# PBANKA_0209000 protein E140, putative, Plasmodium berghei

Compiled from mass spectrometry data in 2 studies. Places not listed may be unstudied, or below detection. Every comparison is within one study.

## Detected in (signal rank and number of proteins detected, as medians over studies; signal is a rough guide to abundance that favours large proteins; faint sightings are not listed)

- schizonts: #510 of 1800 (1 study)
- salivary gland (Anopheles gambiae with Plasmodium berghei): #1800 of 3000 (1 study)

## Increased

- Plasmodium berghei infection vs uninfected — salivary glands of adult female Anopheles gambiae mosquitoes — quantified only in P. berghei infected (n=3)